== mats (MOB kinase activator-like 1), Drosophila melanogaster ==

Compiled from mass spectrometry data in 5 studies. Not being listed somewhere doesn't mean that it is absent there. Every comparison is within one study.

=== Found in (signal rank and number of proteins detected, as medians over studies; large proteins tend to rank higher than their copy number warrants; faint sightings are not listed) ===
preblastoderm embryo extract: rank 1300 of 2500 (1 study)
testis: rank 2000 of 5700 (1 study)
S2R+ cells: rank 2000 of 4200 (1 study)
prepupa: rank 3500 of 6900 (1 study)

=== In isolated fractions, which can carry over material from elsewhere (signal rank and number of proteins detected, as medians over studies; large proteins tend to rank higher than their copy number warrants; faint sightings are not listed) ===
S2 cells, lipid droplets: rank 1200 of 4100 (1 study)